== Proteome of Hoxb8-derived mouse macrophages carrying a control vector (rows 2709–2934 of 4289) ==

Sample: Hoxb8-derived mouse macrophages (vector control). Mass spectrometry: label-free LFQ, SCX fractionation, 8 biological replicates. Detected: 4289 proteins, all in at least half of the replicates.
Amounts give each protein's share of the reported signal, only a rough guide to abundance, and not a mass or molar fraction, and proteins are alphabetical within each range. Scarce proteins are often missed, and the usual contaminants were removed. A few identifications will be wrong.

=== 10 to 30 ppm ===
- Abcc1 Multidrug resistance-associated protein 1 [O35379]
- Abcd3 ATP-binding cassette sub-family D member 3 [P55096]
- Abhd10 Palmitoyl-protein thioesterase ABHD10, mitochondrial [Q6PE15]
- Acox1 Peroxisomal acyl-coenzyme A oxidase 1 [Q9R0H0]
- Adck1 AarF domain-containing protein kinase 1 [Q9D0L4]
- Adhfe1 Hydroxyacid-oxoacid transhydrogenase, mitochondrial [Q8R0N6]
- Adi1 Acireductone dioxygenase [Q99JT9]
- Aftph Aftiphilin [Q80WT5]
- Agl Glycogen debranching enzyme [F8VPN4]
- Akap13 A-kinase anchor protein 13 [E9Q394]
- Ankhd1 Ankyrin repeat and KH domain containing 1 [E9Q1M6]
- Ankrd44 Serine/threonine-protein phosphatase 6 regulatory ankyrin repeat subunit B [B2RXR6]
- Apaf1 Apoptotic protease-activating factor 1 [O88879]
- Aplp2 Amyloid beta precursor like protein 2 [Q06335]
- App Amyloid-beta precursor protein [P12023]
- Arfgap3 ADP-ribosylation factor GTPase-activating protein 3 [Q9D8S3]
- Atl2 Atlastin-2 [Q6PA06]
- B3glct Beta-1,3-glucosyltransferase [Q8BHT6]
- Becn1 Beclin-1 [O88597]
- Birc6 Dual E2 ubiquitin-conjugating enzyme/E3 ubiquitin-protein ligase BIRC6 [O88738]
- Bles03 UPF0696 protein C11orf68 homolog [Q8VD62]
- Borcs7 BLOC-1-related complex subunit 7 [Q9CRC6]
- Card11 Caspase recruitment domain-containing protein 11 [Q8CIS0]
- Ccar1 Cell division cycle and apoptosis regulator protein 1 [Q8CH18]
- Ccdc6 Coiled-coil domain-containing protein 6 [D3YZP9]
- Cdk11b Cyclin-dependent kinase 11B [P24788]
- Cdk14 Cyclin-dependent kinase 14 [O35495]
- Cdk2 Cyclin-dependent kinase 2 [P97377]
- Cdk5rap3 CDK5 regulatory subunit-associated protein 3 [Q99LM2]
- Cdkn2aip CDKN2A-interacting protein [Q8BI72]
- Cebpb CCAAT/enhancer-binding protein beta [P28033]
- Cenpv Centromere protein V [Q9CXS4]
- Chchd5 Coiled-coil-helix-coiled-coil-helix domain-containing protein 5 [Q9CQP3]
- Cmc2 COX assembly mitochondrial protein 2 homolog [Q8K199]
- Cnot10 CCR4-NOT transcription complex subunit 10 [Q8BH15]
- Cnot9 CCR4-NOT transcription complex subunit 9 [Q9JKY0]
- Cnp 2',3'-cyclic-nucleotide 3'-phosphodiesterase [P16330]
- Commd5 COMM domain-containing protein 5 [Q8R395]
- Coq3 Ubiquinone biosynthesis O-methyltransferase, mitochondrial [Q8BMS4]
- Cpd Carboxypeptidase D [O89001]
- Cpne2 Copine-2 [P59108]
- Cpq Carboxypeptidase Q [Q9WVJ3]
- Cpsf3 Cleavage and polyadenylation specificity factor subunit 3 [Q9QXK7]
- Crlf3 Cytokine receptor-like factor 3 [Q9Z2L7]
- Dcun1d1 DCN1-like protein 1 [Q9QZ73]
- Dgkz Diacylglycerol kinase zeta [Q80UP3]
- Dip2b Disco-interacting protein 2 homolog B [Q3UH60]
- Dis3l2 DIS3-like exonuclease 2 [Q8CI75]
- Dnajb14 DnaJ homolog subfamily B member 14 [Q149L6]
- Dnajb6 DnaJ homolog subfamily B member 6 [O54946]
- Dtx3l E3 ubiquitin-protein ligase DTX3L [Q3UIR3]
- Ecd Protein ecdysoneless homolog [Q9CS74]
- Ehbp1l1 EH domain-binding protein 1-like protein 1 [Q99MS7]
- Eny2 Transcription and mRNA export factor ENY2 [Q9JIX0]
- Eps8 Epidermal growth factor receptor kinase substrate 8 [Q08509]
- Exoc8 Exocyst complex component 8 [Q6PGF7]
- Exosc2 Exosome complex component RRP4 [Q8VBV3]
- Fahd2a Oxaloacetate tautomerase Fahd2a, mitochondrial [Q3TC72]
- Fam91a1 Protein FAM91A1 [Q3UVG3]
- Fcgr4 Low affinity immunoglobulin gamma Fc region receptor III-A [A0A0B4J1G0]
- Fes Tyrosine-protein kinase Fes/Fps [P16879]
- Flot1 Flotillin-1 [O08917]
- Fxr2 RNA-binding protein FXR2 [Q9WVR4]
- Gamt Guanidinoacetate N-methyltransferase [O35969]
- Gcc1 GRIP and coiled-coil domain-containing protein 1 [Q9D4H2]
- Golga4 Golgin subfamily A member 4 [Q91VW5]
- Gtf2b Transcription initiation factor IIB [P62915]
- Gys1 Glycogen [starch] synthase, muscle [Q9Z1E4]
- H2aj Histone H2A.J [Q8R1M2]
- Hddc2 5'-deoxynucleotidase HDDC2 [Q3SXD3]
- Hnmt Histamine N-methyltransferase [Q91VF2]
- Hs1bp3 HCLS1-binding protein 3 [Q3TC93]
- Hsbp1 Heat shock factor-binding protein 1 [Q9CQZ1]
- Hscb Iron-sulfur cluster co-chaperone protein HscB [Q8K3A0]
- Ikbke Inhibitor of nuclear factor kappa-B kinase subunit epsilon [Q9R0T8]
- Impa2 Inositol monophosphatase 2 [Q91UZ5]
- Irak4 Interleukin-1 receptor-associated kinase 4 [Q8R4K2]
- Irf2bp2 Interferon regulatory factor 2-binding protein 2 [E9Q1P8]
- Ivns1abp Influenza virus NS1A-binding protein homolog [Q920Q8]
- Jak1 Tyrosine-protein kinase JAK1 [P52332]
- Kctd12 BTB/POZ domain-containing protein KCTD12 [Q6WVG3]
- Kif1b Kinesin-like protein KIF1B [Q60575]
- Kifbp KIF-binding protein [Q6ZPU9]
- Klc2 Kinesin light chain 2 [O88448]
- Klc4 Kinesin light chain 4 [Q9DBS5]
- Ktn1 Kinectin [Q61595]
- Larp4b La-related protein 4B [Q6A0A2]
- Lars2 Probable leucine--tRNA ligase, mitochondrial [Q8VDC0]
- Lrrfip2 Leucine-rich repeat flightless-interacting protein 2 [Q91WK0]
- Lrsam1 E3 ubiquitin-protein ligase LRSAM1 [Q80ZI6]
- Mark2 Serine/threonine-protein kinase MARK2 [Q05512]
- Mecp2 Methyl-CpG-binding protein 2 [Q9Z2D6]
- Mfge8 Lactadherin [P21956]
- Mgll Monoglyceride lipase [O35678]
- Micu1 Calcium uptake protein 1, mitochondrial [Q8VCX5]
- Mrpl15 Large ribosomal subunit protein uL15m [Q9CPR5]
- Mrpl37 Large ribosomal subunit protein mL37 [Q921S7]
- Mrpl39 Large ribosomal subunit protein mL39 [Q9JKF7]
- Mrpl41 Large ribosomal subunit protein mL41 [Q9CQN7]
- Mrps26 Small ribosomal subunit protein mS26 [Q80ZS3]
- Mrps27 Small ribosomal subunit protein mS27 [Q8BK72]
- Mrps5 Small ribosomal subunit protein uS5m [Q99N87]
- Mrrf Ribosome-recycling factor, mitochondrial [Q9D6S7]
- Mrtfb Myocardin-related transcription factor B [P59759]
- Mtfr1l Mitochondrial fission regulator 1-like [Q9CWE0]
- Mtrex Exosome RNA helicase MTR4 [Q9CZU3]
- Naa11 N-alpha-acetyltransferase 11 [Q3UX61]
- Naip2 Baculoviral IAP repeat-containing protein 1b [Q9QUK4]
- Nat10 RNA cytidine acetyltransferase [Q8K224]
- Ndufb11 NADH dehydrogenase [ubiquinone] 1 beta subcomplex subunit 11, mitochondrial [O09111]
- Ndufs7 NADH dehydrogenase [ubiquinone] iron-sulfur protein 7, mitochondrial [Q9DC70]
- Nf2 Merlin [P46662]
- Nipsnap1 Protein NipSnap homolog 1 [O55125]
- Nmi N-myc-interactor [O35309]
- Nolc1 Nucleolar and coiled-body phosphoprotein 1 [E9Q5C9]
- Nop10 H/ACA ribonucleoprotein complex subunit 3 [Q9CQS2]
- Nop2 28S rRNA (cytosine-C(5))-methyltransferase [Q922K7]
- Nosip Nitric oxide synthase-interacting protein [Q9D6T0]
- Nt5c3a Cytosolic 5'-nucleotidase 3A [Q9D020]
- Nufip2 FMR1-interacting protein NUFIP2 [Q5F2E7]
- Nup50 Nuclear pore complex protein Nup50 [Q9JIH2]
- Odr4 Protein odr-4 homolog [Q4PJX1]
- Optn Optineurin [Q8K3K8]
- Osbpl11 Oxysterol-binding protein-related protein 11 [Q8CI95]
- Osbpl9 Oxysterol-binding protein-related protein 9 [A2A8Z1]
- Ostm1 Osteopetrosis-associated transmembrane protein 1 [Q8BGT0]
- Otulin Ubiquitin thioesterase otulin [Q3UCV8]
- Paf1 RNA polymerase II-associated factor 1 homolog [Q8K2T8]
- Pak1 Serine/threonine-protein kinase PAK 1 [O88643]
- Pbdc1 Protein PBDC1 [Q9D0B6]
- Pdlim2 PDZ and LIM domain protein 2 [Q8R1G6]
- Pdpr Pyruvate dehydrogenase phosphatase regulatory subunit, mitochondrial [Q7TSQ8]
- Pgm3 Phosphoacetylglucosamine mutase [Q9CYR6]
- Phc2 Polyhomeotic-like protein 2 [Q9QWH1]
- Pi4ka Phosphatidylinositol 4-kinase alpha [E9Q3L2]
- Pik3r1 Phosphatidylinositol 3-kinase regulatory subunit alpha [P26450]
- Pisd Phosphatidylserine decarboxylase proenzyme, mitochondrial [Q8BSF4]
- Plekho1 Pleckstrin homology domain-containing family O member 1 [Q9JIY0]
- Plxnc1 Plexin-C1 [Q9QZC2]
- Poglut1 Protein O-glucosyltransferase 1 [Q8BYB9]
- Polr2b DNA-directed RNA polymerase II subunit RPB2 [Q8CFI7]
- Polr2l DNA-directed RNA polymerases I, II, and III subunit RPABC5 [P62876]
- Ppfia1 Ppfia1 protein [B2RXW8]
- Ppil3 Peptidyl-prolyl cis-trans isomerase-like 3 [Q9D6L8]
- Ppm1h Protein phosphatase 1H [Q3UYC0]
- Ppp1r21 Protein phosphatase 1 regulatory subunit 21 [Q3TDD9]
- Ppp6c Serine/threonine-protein phosphatase 6 catalytic subunit [Q9CQR6]
- Ppwd1 Peptidylprolyl isomerase domain and WD repeat-containing protein 1 [Q8CEC6]
- Prpf3 U4/U6 small nuclear ribonucleoprotein Prp3 [Q922U1]
- Psd4 PH and SEC7 domain-containing protein 4 [Q8BLR5]
- Ptpre Receptor-type tyrosine-protein phosphatase epsilon [P49446]
- Pwp1 Periodic tryptophan protein 1 homolog [Q99LL5]
- Pycr3 Pyrroline-5-carboxylate reductase 3 [Q9DCC4]
- Q6PIU9 Uncharacterized protein FLJ45252 homolog
- Rab11fip5 Rab11 family-interacting protein 5 [Q8R361]
- Rab3a Ras-related protein Rab-3A [P63011]
- Rab3d Ras-related protein Rab-3D [P35276]
- Rab4b Ras-related protein Rab-4B [Q91ZR1]
- Racgap1 Rac GTPase-activating protein 1 [Q9WVM1]
- Raph1 Ras association (RalGDS/AF-6) and pleckstrin homology domains 1 [F2Z3U3]
- Rasa1 Ras GTPase-activating protein 1 [E9PYG6]
- Rbbp9 Serine hydrolase RBBP9 [O88851]
- Rbm7 RNA-binding protein 7 [Q9CQT2]
- Rcor1 REST corepressor 1 [Q8CFE3]
- Reps2 RalBP1-associated Eps domain-containing protein 2 [Q80XA6]
- Rfc4 Replication factor C subunit 4 [Q99J62]
- Rfk Riboflavin kinase [Q8CFV9]
- Rgs14 Regulator of G-protein signaling 14 [P97492]
- Ric8a Chaperone Ric-8A [Q3TIR3]
- Rmc1 Regulator of MON1-CCZ1 complex [Q8VC42]
- Rnasel 2-5A-dependent ribonuclease [Q05921]
- Rngtt mRNA-capping enzyme [O55236]
- Rnmt mRNA cap guanine-N(7) methyltransferase [Q9D0L8]
- Rrm2 Ribonucleoside-diphosphate reductase subunit M2 [P11157]
- Rrp1b Ribosomal RNA processing protein 1 homolog B [Q91YK2]
- Sart1 U4/U6.U5 tri-snRNP-associated protein 1 [Q9Z315]
- Sdhaf2 Succinate dehydrogenase assembly factor 2, mitochondrial [Q8C6I2]
- Sec24b SEC24 homolog B, COPII coat complex component [Q80ZX0]
- Sfr1 Swi5-dependent recombination DNA repair protein 1 homolog [Q8BP27]
- Sidt2 SID1 transmembrane family member 2 [Q8CIF6]
- Sipa1 Signal-induced proliferation-associated protein 1 [P46062]
- Slc12a7 Solute carrier family 12 member 7 [Q9WVL3]
- Slc1a5 Neutral amino acid transporter B(0) [P51912]
- Slc38a9 Neutral amino acid transporter 9 [Q8BGD6]
- Smap1 Stromal membrane-associated protein 1 [Q91VZ6]
- Smarcd2 SWI/SNF-related matrix-associated actin-dependent regulator of chromatin subfamily D member 2 [Q99JR8]
- Smchd1 Structural maintenance of chromosomes flexible hinge domain-containing protein 1 [Q6P5D8]
- Snx18 Sorting nexin-18 [Q91ZR2]
- Sorl1 Sortilin-related receptor [O88307]
- Sort1 Sortilin [Q6PHU5]
- Sp110 Sp110 nuclear body protein [Q8BVK9]
- Spast Spastin [Q9QYY8]
- Spi1 Transcription factor PU.1 [P17433]
- Ssu72 RNA polymerase II subunit A C-terminal domain phosphatase SSU72 [Q9CY97]
- Stag2 Cohesin subunit SA-2 [O35638]
- Stard5 StAR-related lipid transfer protein 5 [Q9EPQ7]
- Stat5a Signal transducer and activator of transcription 5A [P42230]
- Stat5b Signal transducer and activator of transcription 5B [P42232]
- Stk17b Serine/threonine-protein kinase 17B [Q8BG48]
- Stk26 Serine/threonine-protein kinase 26 [Q99JT2]
- Taco1 Translational activator of cytochrome c oxidase 1 [Q8K0Z7]
- Tbcd Tubulin-specific chaperone D [Q8BYA0]
- Tep1 Telomerase protein component 1 [P97499]
- Tha1 L-threonine aldolase [Q6XPS7]
- Thoc2 THO complex subunit 2 [B1AZI6]
- Timm17b Mitochondrial import inner membrane translocase subunit Tim17-B [Q9Z0V7]
- Tnfaip2 Tumor necrosis factor alpha-induced protein 2 [Q61333]
- Trappc5 Trafficking protein particle complex subunit 5 [Q9CQA1]
- Trim12c Tripartite motif-containing 12C [D3Z3L3]
- Trmt6 tRNA (adenine(58)-N(1))-methyltransferase non-catalytic subunit TRM6 [Q8CE96]
- Ube2c Ubiquitin-conjugating enzyme E2 C [Q9D1C1]
- Ube2r2 Ubiquitin-conjugating enzyme E2 R2 [Q6ZWZ2]
- Uck1 Uridine-cytidine kinase 1 [P52623]
- Unc119 Protein unc-119 homolog A [Q9Z2R6]
- Usp16 Ubiquitin carboxyl-terminal hydrolase 16 [Q99LG0]
- Usp39 Ubiquitin carboxyl-terminal hydrolase 39 [Q3TIX9]
- Usp47 Ubiquitin carboxyl-terminal hydrolase 47 [A0A1L1SV73]
- Vcpip1 Deubiquitinating protein VCPIP1 [A0A0R4J0M9]
- Vipas39 Spermatogenesis-defective protein 39 homolog [Q8BGQ1]
- Vps4a Vacuolar protein sorting-associated protein 4A [Q8VEJ9]
- Wdr82 WD repeat-containing protein 82 [Q8BFQ4]
- Yars2 Tyrosine--tRNA ligase, mitochondrial [Q8BYL4]
- Zc3h11a Zinc finger CCCH domain-containing protein 11A [Q6NZF1]
- Zdhhc13 Palmitoyltransferase ZDHHC13 [Q9CWU2]
- Zpr1 Zinc finger protein ZPR1 [Q62384]
- Zwint Outer kinetochore KNL1 complex subunit ZWINT [Q9CQU5]